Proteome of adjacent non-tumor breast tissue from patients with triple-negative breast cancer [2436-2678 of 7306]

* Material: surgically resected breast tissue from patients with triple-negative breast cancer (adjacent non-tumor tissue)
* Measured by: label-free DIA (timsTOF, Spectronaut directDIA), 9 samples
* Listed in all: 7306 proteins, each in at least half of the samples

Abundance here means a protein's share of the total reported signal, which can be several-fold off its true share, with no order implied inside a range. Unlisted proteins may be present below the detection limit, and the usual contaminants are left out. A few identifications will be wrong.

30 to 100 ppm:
* A0A109PW33 MS-C1 light chain variable region
* A0A5C2FTV4 IGL c408_light_IGKV3-20_IGKJ2
* A0A5C2FVQ4 IGL c1148_light_IGLV3-21_IGLJ2
* A0A5C2FY23 IGL c1861_light_IGKV2-28_IGKJ1
* A0A5C2G5W3 IGH c350_heavy__IGHV3-23_IGHD6-19_IGHJ5
* A0A5C2G5Y6 IGH c369_heavy__IGHV4-39_IGHD1-7_IGHJ4
* A0A5C2G5Z9 IGL c4040_light_IGKV3-20_IGKJ2
* A0A5C2G678 IGL c1903_light_IGLV3-27_IGLJ3
* A0A5C2G6D1 IGH c465_heavy__IGHV1-69_IGHD3-9_IGHJ6
* A0A5C2G8M4 IGH + IGL c13_heavy_IGHV1-8_IGHD3-16_IGHJ4
* A0A5C2G8Z6 IGL c4177_light_IGKV1D-13_IGKJ4
* A0A5C2GBC5 IGH c545_heavy__IGHV2-5_IGHD5-18_IGHJ4
* A0A5C2GDC1 IGH + IGL c90_light_IGKV4-1_IGKJ4
* A0A5C2GDP4 IG c898_heavy_IGHV3-11_IGHD6-25_IGHJ4
* A0A5C2GDR9 IGH + IGL c250_light_IGKV3-15_IGKJ3
* A0A5C2GDS9 IGH + IGL c260_light_IGKV3-11_IGKJ1
* A0A5C2GE66 IG c431_heavy_IGHV3-23_IGHD4-17_IGHJ5
* A0A5C2GH70 IG c941_heavy_IGHV3-7_IGHD3-3_IGHJ6
* A0A5C2GHS3 IG c721_light_IGKV1D-13_IGKJ2
* A0A5C2GJ73 IG c165_light_IGKV4-1_IGKJ2
* A0A5C2GJR1 IG c545_light_IGKV1-9_IGKJ5
* A0A5C2GMA1 IG c1071_light_IGKV1-5_IGKJ2
* A0A5C2GMH4 IG c652_heavy_IGHV4-34_IGHD1-26_IGHJ6
* A0A5C2GN05 IG c987_light_IGKV4-1_IGKJ5
* A0A5C2GP91 IG c1205_heavy_IGHV4-39_IGHD6-19_IGHJ4
* A0A5C2GQ05 IG c1476_heavy_IGHV3-7_IGHD4-11_IGHJ4
* A0A5C2GQ14 IG c814_heavy_IGHV3-49_IGHD5-12_IGHJ4
* A0A5C2GRR9 IG c1220_heavy_IGHV4-4_IGHD6-19_IGHJ4
* A0A5C2GT88 IG c1720_heavy_IGHV3-7_IGHD1-7_IGHJ5
* A0A5C2GVC8 IG c1421_heavy_IGHV3-30_IGHD1-26_IGHJ4
* A0A5C2GVM3 IG c846_light_IGKV3-20_IGKJ4
* A0A7S5BYN9 IGH c696_heavy_IGHV3-33_IGHD6-19_IGHJ4
* A0A7T0PYP4 Immunglobulin heavy chain variable region
* ABCB8 Mitochondrial potassium channel ATP-binding subunit [Q9NUT2]
* ABCE1 ATP-binding cassette sub-family E member 1 [P61221]
* ABHD11 sn-1-specific diacylglycerol lipase ABHD11 [Q8NFV4]
* ABI2 Abl interactor 2 [Q9NYB9]
* ACAD8 Isobutyryl-CoA dehydrogenase, mitochondrial [Q9UKU7]
* ACE Angiotensin-converting enzyme [P12821]
* ACOX1 Peroxisomal acyl-coenzyme A oxidase 1 [Q15067]
* ACTA1 Actin alpha 1, skeletal muscle [A0A804HKV3]
* ADAR Double-stranded RNA-specific adenosine deaminase [P55265]
* AGR3 Anterior gradient protein 3 [Q8TD06]
* AHCYL1 S-adenosylhomocysteine hydrolase-like protein 1 [O43865]
* AHSP Alpha-hemoglobin-stabilizing protein [Q9NZD4]
* AIF1 Allograft inflammatory factor 1 [P55008]
* APOF Apolipoprotein F [Q13790]
* ARHGAP17 Rho GTPase-activating protein 17 [Q68EM7]
* ATAD1 Outer mitochondrial transmembrane helix translocase [Q8NBU5]
* ATP13A1 Endoplasmic reticulum transmembrane helix translocase [Q9HD20]
* ATP5MK ATP synthase F(0) complex subunit k, mitochondrial [Q96IX5]
* AZU1 Azurocidin [P20160]
* B3VMW0 Lactotransferrin
* BTF3L4 Transcription factor BTF3 homolog 4 [Q96K17]
* C1RL Complement C1r subcomponent-like protein [Q9NZP8]
* C8orf82 UPF0598 protein C8orf82 [Q6P1X6]
* CARHSP1 Calcium-regulated heat-stable protein 1 [Q9Y2V2]
* CCAR1 Cell division cycle and apoptosis regulator protein 1 [Q8IX12]
* CD276 CD276 antigen [Q5ZPR3]
* CDH11 Cadherin-11 [P55287]
* CFHR2 Complement factor H-related protein 2 [P36980]
* CISD2 CDGSH iron-sulfur domain-containing protein 2 [Q8N5K1]
* CKAP5 Cytoskeleton-associated protein 5 [Q14008]
* CNDP1 Beta-Ala-His dipeptidase [Q96KN2]
* CNOT1 CCR4-NOT transcription complex subunit 1 [A5YKK6]
* CNRIP1 CB1 cannabinoid receptor-interacting protein 1 [Q96F85]
* COG7 Conserved oligomeric Golgi complex subunit 7 [P83436]
* COPS2 COP9 signalosome complex subunit 2 [P61201]
* COPS7A COP9 signalosome complex subunit 7a [Q9UBW8]
* COQ9 Ubiquinone biosynthesis protein COQ9, mitochondrial [O75208]
* CSDE1 Cold shock domain-containing protein E1 [O75534]
* CSPG4 Chondroitin sulfate proteoglycan 4 [Q6UVK1]
* CTNNBL1 Beta-catenin-like protein 1 [Q8WYA6]
* CUL3 Cullin-3 [Q13618]
* CYBB NADPH oxidase 2 [P04839]
* DDI2 DNA damage inducible 1 homolog 2 [A0AA34QVL7]
* DHX16 Pre-mRNA-splicing factor ATP-dependent RNA helicase DHX16 [O60231]
* DNAJA3 DnaJ homolog subfamily A member 3, mitochondrial [Q96EY1]
* DNAJC11 DnaJ homolog subfamily C member 11 [Q9NVH1]
* DNAJC13 DnaJ homolog subfamily C member 13 [O75165]
* DNAJC8 DnaJ homolog subfamily C member 8 [O75937]
* DUSP3 Dual specificity protein phosphatase 3 [P51452]
* ECPAS Proteasome adapter and scaffold protein ECM29 [Q5VYK3]
* EFNB1 Ephrin-B1 [P98172]
* EIF2B3 Translation initiation factor eIF2B subunit gamma [Q9NR50]
* EIF2S2 Eukaryotic translation initiation factor 2 subunit 2 [P20042]
* EIF3D Eukaryotic translation initiation factor 3 subunit D [O15371]
* EIF3H Eukaryotic translation initiation factor 3 subunit H [O15372]
* EMD Emerin [P50402]
* ENTPD1 Ectonucleoside triphosphate diphosphohydrolase 1 [P49961]
* F13B Coagulation factor XIII B chain [P05160]
* FBXL20 F-box/LRR-repeat protein 20 [Q96IG2]
* FCN3 Ficolin-3 [O75636]
* FCSK L-fucose kinase [Q8N0W3]
* FKBP7 Peptidyl-prolyl cis-trans isomerase FKBP7 [Q9Y680]
* FMR1 Fragile X messenger ribonucleoprotein 1 [A0A8I5KS01]
* GAR1 H/ACA ribonucleoprotein complex subunit 1 [Q9NY12]
* GGH Gamma-glutamyl hydrolase [Q92820]
* GGT1 Glutathione hydrolase 1 proenzyme [P19440]
* GM2A Ganglioside GM2 activator [P17900]
* GMPPA Mannose-1-phosphate guanylyltransferase regulatory subunit alpha [Q96IJ6]
* GNL2 Nucleolar GTP-binding protein 2 [Q13823]
* GPAM Glycerol-3-phosphate acyltransferase 1, mitochondrial [Q9HCL2]
* GSDMD Gasdermin-D [P57764]
* GSTM1 Glutathione S-transferase Mu 1 [P09488]
* GSTT2/GSTT2B Glutathione S-transferase theta-2 [P0CG29]
* GSTZ1 Maleylacetoacetate isomerase [A0A0C4DFM0]
* HCFC1 Host cell factor 1 [A6NEM2]
* HDAC2 Histone deacetylase 2 [Q92769]
* HSPH1 Heat shock protein 105 kDa [Q92598]
* IAH1 Isoamyl acetate-hydrolyzing esterase 1 homolog [Q2TAA2]
* IFI16 Gamma-interferon-inducible protein 16 [Q16666]
* IKBIP Inhibitor of nuclear factor kappa-B kinase-interacting protein [Q70UQ0]
* IL6ST Interleukin-6 receptor subunit beta [P40189]
* IPO9 Importin-9 [Q96P70]
* IQGAP3 Ras GTPase-activating-like protein IQGAP3 [Q86VI3]
* IRF2BP2 Interferon regulatory factor 2-binding protein 2 [Q7Z5L9]
* IRF2BPL Probable E3 ubiquitin-protein ligase IRF2BPL [Q9H1B7]
* ITGA2B Integrin alpha-IIb [P08514]
* ITGA3 Integrin alpha-3 [P26006]
* ITSN1 Intersectin-1 [Q15811]
* KDSR 3-ketodihydrosphingosine reductase [Q06136]
* KLC1 Kinesin light chain 1 [Q07866]
* LGALS9 Galectin-9 [O00182]
* LGMN Legumain [Q99538]
* LPCAT2 Lysophosphatidylcholine acyltransferase 2 [Q7L5N7]
* LSM1 U6 snRNA-associated Sm-like protein LSm1 [O15116]
* LTC4S Leukotriene C4 synthase [Q16873]
* MAN2C1 Alpha-mannosidase 2C1 [Q9NTJ4]
* MAPRE1 Microtubule-associated protein RP/EB family member 1 [Q15691]
* MMRN2 Multimerin-2 [Q9H8L6]
* MMUT Methylmalonyl-CoA mutase, mitochondrial [P22033]
* MNDA Myeloid cell nuclear differentiation antigen [P41218]
* MPDU1 Mannose-P-dolichol utilization defect 1 protein [A0A291FGC8]
* MRAS Ras-related protein M-Ras [O14807]
* MRE11 Double-strand break repair protein MRE11 [P49959]
* NASP Nuclear autoantigenic sperm protein [P49321]
* ND2 NADH-ubiquinone oxidoreductase chain 2 [A0A023I7J4]
* NDUFB1 NADH dehydrogenase [ubiquinone] 1 beta subcomplex subunit 1 [O75438]
* NDUFB11 NADH dehydrogenase [ubiquinone] 1 beta subcomplex subunit 11, mitochondrial [Q9NX14]
* NEGR1 Neuronal growth regulator 1 [Q7Z3B1]
* NFKB1 Nuclear factor NF-kappa-B p105 subunit [P19838]
* NLN Neurolysin, mitochondrial [Q9BYT8]
* NMT1 Glycylpeptide N-tetradecanoyltransferase 1 [P30419]
* NOL3 Nucleolar protein 3 [O60936]
* NPLOC4 Nuclear protein localization protein 4 homolog [Q8TAT6]
* OAS3 2'-5'-oligoadenylate synthase 3 [Q9Y6K5]
* OGA Protein O-GlcNAcase [O60502]
* OPLAH 5-oxoprolinase [O14841]
* OSBP Oxysterol-binding protein 1 [P22059]
* PALMD Palmdelphin [Q9NP74]
* PAWR PRKC apoptosis WT1 regulator protein [Q96IZ0]
* PFAS Phosphoribosylformylglycinamidine synthase [O15067]
* PI16 Peptidase inhibitor 16 [Q6UXB8]
* PITPNA Phosphatidylinositol transfer protein alpha isoform [Q00169]
* PLGRKT Plasminogen receptor (KT) [Q9HBL7]
* PLVAP Plasmalemma vesicle-associated protein [Q9BX97]
* POFUT1 GDP-fucose protein O-fucosyltransferase 1 [Q9H488]
* POTEI POTE ankyrin domain family member I [P0CG38]
* PPIL3 Peptidyl-prolyl cis-trans isomerase-like 3 [Q9H2H8]
* PRKACB cAMP-dependent protein kinase [A0A087WVC4]
* PRPSAP1 Phosphoribosyl pyrophosphate synthase-associated protein 1 [Q14558]
* PTPN11 protein-tyrosine-phosphatase [A0A8I5KW48]
* PTRHD1 Putative peptidyl-tRNA hydrolase PTRHD1 [Q6GMV3]
* QKI KH domain-containing RNA-binding protein QKI [Q96PU8]
* RAB23 Ras-related protein Rab-23 [Q9ULC3]
* RAB32 Ras-related protein Rab-32 [Q13637]
* RABGGTA Geranylgeranyl transferase type-2 subunit alpha [Q92696]
* RABIF Guanine nucleotide exchange factor MSS4 [P47224]
* RANBP1 Ran-specific GTPase-activating protein [F6WQW2]
* RANGAP1 Ran GTPase-activating protein 1 [P46060]
* RAP1A Ras-related protein Rap-1A [P62834]
* RPA2 Replication protein A 32 kDa subunit [P15927]
* RPA3 Replication protein A 14 kDa subunit [P35244]
* RPS6KA3 Ribosomal protein S6 kinase alpha-3 [P51812]
* SERPINA10 Protein Z-dependent protease inhibitor [Q9UK55]
* SFXN1 Sideroflexin-1 [Q9H9B4]
* SH3BGRL2 SH3 domain-binding glutamic acid-rich-like protein 2 [Q9UJC5]
* SH3GLB1 Endophilin-B1 [Q9Y371]
* SH3KBP1 SH3 domain-containing kinase-binding protein 1 [Q5JPT2]
* SKIC2 Superkiller complex protein 2 [Q15477]
* SLC35A4 SLC35A4 upstream open reading frame protein [L0R6Q1]
* SLC44A1 Choline transporter-like protein 1 [Q8WWI5]
* SLC7A6 Y+L amino acid transporter 2 [Q92536]
* SMC3 Structural maintenance of chromosomes protein 3 [Q9UQE7]
* SMU1 WD40 repeat-containing protein SMU1 [Q2TAY7]
* SRPX2 Sushi repeat-containing protein SRPX2 [O60687]
* SRSF6 Serine/arginine-rich splicing factor 6 [Q13247]
* SSC5D Soluble scavenger receptor cysteine-rich domain-containing protein SSC5D [A1L4H1]
* STARD10 START domain-containing protein 10 [Q9Y365]
* STX4 Syntaxin-4 [Q12846]
* STXBP1 Syntaxin-binding protein 1 [P61764]
* SVIL Supervillin [O95425]
* TBC1D4 TBC1 domain family member 4 [O60343]
* TGOLN2 Trans-golgi network protein 2 [A0AAG2UW97]
* TIA1 Cytotoxic granule associated RNA binding protein TIA1 [P31483]
* TIMP1 Metalloproteinase inhibitor 1 [P01033]
* TM9SF4 Transmembrane 9 superfamily member 4 [Q92544]
* TMEM256 Transmembrane protein 256 [Q8N2U0]
* TNFAIP2 Tumor necrosis factor alpha-induced protein 2 [Q03169]
* TOMM22 Mitochondrial import receptor subunit TOM22 homolog [Q9NS69]
* TOR1AIP1 Torsin-1A-interacting protein 1 [Q5JTV8]
* TRIOBP TRIO and F-actin-binding protein [Q9H2D6]
* TRMT112 Multifunctional methyltransferase subunit TRM112-like protein [Q9UI30]
* TUBG1 Tubulin gamma-1 chain [P23258]
* UBTF Nucleolar transcription factor 1 [P17480]
* USP47 Ubiquitin carboxyl-terminal hydrolase 47 [Q96K76]
* USP7 Ubiquitin carboxyl-terminal hydrolase 7 [Q93009]
* VKORC1 Vitamin K epoxide reductase complex subunit 1 [Q9BQB6]
* VPS25 Vacuolar protein-sorting-associated protein 25 [Q9BRG1]
* VSNL1 Visinin-like protein 1 [P62760]
* VWA5A von Willebrand factor A domain-containing protein 5A [O00534]
* WDR35 WD repeat-containing protein 35 [Q9P2L0]
* WDR91 WD repeat-containing protein 91 [A4D1P6]

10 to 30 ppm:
* A0A5C2G8Y7 IGL c260_light_IGKV1-12_IGKJ5
* A0A5C2GSQ4 IG c695_light_IGKV1-12_IGKJ4
* A0A7S5C0K1 IGH c1988_heavy_IGHV3-7_IGHD2-15_IGHJ4
* A0A7S5EX22 IGH c1769_heavy_IGHV3-48_IGHD3-10_IGHJ6
* AKR1C2 Aldo-keto reductase family 1 member C2 [P52895]
* ANO6 Anoctamin-6 [Q4KMQ2]
* AUH Methylglutaconyl-CoA hydratase, mitochondrial [Q13825]
* B3KPL1 SH3 and PX domain-containing protein 2A
* B4DH52 General transcription factor II-I
* BASP1 Brain acid soluble protein 1 [P80723]
* FGL2 Fibroleukin [Q14314]
* GUK1 Guanylate kinase [Q16774]
* HDGFL3 Hepatoma-derived growth factor-related protein 3 [Q9Y3E1]
* IGF2 Insulin-like growth factor 2 [P01344]
* KPNA6 Importin subunit alpha-7 [O60684]
* LYPLA2 Acyl-protein thioesterase 2 [O95372]
* MST1 Hepatocyte growth factor-like protein [P26927]
* NBN Nibrin [O60934]
* NUBP2 Cytosolic Fe-S cluster assembly factor NUBP2 [Q9Y5Y2]
* NUP205 Nuclear pore complex protein Nup205 [Q92621]
* PAAF1 Proteasomal ATPase-associated factor 1 [Q9BRP4]
* QNG1 Queuosine 5'-phosphate N-glycosylase/hydrolase [Q5T6V5]
* RNASE3 Eosinophil cationic protein [P12724]
* SCAMP3 Secretory carrier-associated membrane protein 3 [O14828]
* SH3GLB2 Endophilin-B2 [Q9NR46]
* SLC12A2 Solute carrier family 12 member 2 [P55011]
* SLC44A2 Choline transporter-like protein 2 [Q8IWA5]
* SNTB1 Beta-1-syntrophin [Q13884]
* WASHC3 WASH complex subunit 3 [Q9Y3C0]